NAD(P)H-dependent 6'-deoxychalcone synthase (P26690) in Glycine max

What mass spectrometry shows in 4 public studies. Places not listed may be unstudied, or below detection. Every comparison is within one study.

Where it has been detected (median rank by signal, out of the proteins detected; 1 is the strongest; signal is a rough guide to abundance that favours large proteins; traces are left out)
- root	#140 of 5500 (1 study)
- radicle	#430 of 3100 (1 study)
- tofu	#630 of 1300 (1 study)
- seed	#2500 of 3500 (1 study)